**PS 18:0_22:5**

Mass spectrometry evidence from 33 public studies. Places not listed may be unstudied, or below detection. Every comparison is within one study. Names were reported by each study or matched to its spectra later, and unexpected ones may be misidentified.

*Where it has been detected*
liver (Mus musculus)  4 studies
MIA PaCa-2 cells (Homo sapiens)  3 studies
Hep3B cells (Homo sapiens)  2 studies
ear skin (Mus musculus)  2 studies
basal ganglia (Mus musculus)  2 studies
cerebellum (Mus musculus)  2 studies
cerebral cortex (Mus musculus)  2 studies
hippocampus (Mus musculus)  2 studies
hypothalamus (Mus musculus)  2 studies
medulla (Mus musculus)  2 studies
midbrain (Mus musculus)  2 studies
olfactory bulb (Mus musculus)  2 studies
pons (Mus musculus)  2 studies
thalamus (Mus musculus)  2 studies
skeletal muscle (Danio rerio)  1 study
HEK293 cells (Homo sapiens)  1 study
tongue (Homo sapiens)  1 study
dedifferentiated liposarcoma cells (Homo sapiens)  1 study
MDA-MB-231 cells (Homo sapiens)  1 study
A375 cells (Homo sapiens)  1 study
A549 cells (Homo sapiens)  1 study
A549 cells (Homo sapiens with Rickettsia parkeri)  1 study
hippocampus (Homo sapiens)  1 study
aortic valve (Homo sapiens)  1 study
U2OS cells (Homo sapiens)  1 study
subcutaneous adipocytes (Homo sapiens)  1 study
PANC-1 cells (Homo sapiens)  1 study
blood (Homo sapiens)  1 study
RCC4 cells (Homo sapiens)  1 study
dorsolateral prefrontal cortex (Homo sapiens)  1 study
white adipose tissue (Homo sapiens)  1 study
C2C12 cells (Mus musculus)  1 study
adrenal gland (Mus musculus)  1 study
brain (Mus musculus)  1 study
brown adipose tissue (Mus musculus)  1 study
kidney (Mus musculus)  1 study
skeletal muscle (Mus musculus)  1 study
small intestine (Mus musculus)  1 study
testis (Mus musculus)  1 study
white adipose tissue (Mus musculus)  1 study
retina (Mus musculus)  1 study
lung airways (Mus musculus)  1 study
lung (Mus musculus)  1 study
lung (Mus musculus with Mycobacterium tuberculosis)  1 study
liver tumor (Mus musculus)  1 study
CD8+ T cells (Mus musculus)  1 study
bone marrow-derived macrophages (Mus musculus)  1 study
gastrocnemius muscle (Rattus norvegicus)  1 study
heart (Rattus norvegicus)  1 study
kidney (Rattus norvegicus)  1 study
lung (Rattus norvegicus)  1 study
brown adipose tissue (Rattus norvegicus)  1 study
white adipose tissue (Rattus norvegicus)  1 study

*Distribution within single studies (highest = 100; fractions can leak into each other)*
Mus musculus: cerebral cortex 100, hypothalamus 99, basal ganglia 98, thalamus 90, down to cerebellum 38

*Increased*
pansteatitis vs healthy, in males [adipose tissue of wild-caught male Mozambique tilapia from Loskop Dam]: 2× (n=9)
Fads2 knockout vs wild type [adrenal gland of 8-10 week old male C57BL/6J mice]: 2.7× (n=3)
Fads2 knockout vs wild type [brain of 8-10 week old male C57BL/6J mice]: 2.7× (n=3)
Fads2 knockout vs wild type [brown adipose tissue of 8-10 week old male C57BL/6J mice]: 1.8× (n=3)
Fads2 knockout vs wild type [ear skin of 8-10 week old male C57BL/6J mice]: 2× (n=3)
Fads2 knockout vs wild type [kidney of 8-10 week old male C57BL/6J mice]: 2.3× (n=3)
Fads2 knockout vs wild type [liver of 8-10 week old male C57BL/6J mice]: 1.9× (n=3)
Fads2 knockout vs wild type [skeletal muscle of 8-10 week old male C57BL/6J mice]: 2.2× (n=3)

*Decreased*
vemurafenib-resistant vs parental [human A375 melanoma cells]: 1.5× (n=4)
calcific vs mildly diseased section [tricuspid aortic valve tissue from female patients with fibro-calcific aortic valve disease]: 1.7× (n=6)
calcific vs mildly diseased section [tricuspid aortic valve tissue from male patients with fibro-calcific aortic valve disease]: 1.7× (n=8)
calcific vs mildly diseased section [bicuspid aortic valve tissue from male patients with fibro-calcific aortic valve disease]: 1.8× (n=4)
16 weeks vs 3 weeks old [cerebellum of male and female C57BL/6NCrl mice]: 3× (n=16)
16 weeks vs 3 weeks old [cerebral cortex of male and female C57BL/6NCrl mice]: 2.2× (n=16)
radioresistant vs parental cells [human MDA-MB-231 breast cancer cells]: 1.5× (n=5)

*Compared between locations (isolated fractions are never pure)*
cerebellum vs cerebral cortex, both 16 weeks old [Mus musculus]: 5.9× lower (n=16)
cerebellum vs cerebral cortex [brain regions of 92-week-old wild-type C57BL/6N mice]: 2.7× lower (n=16)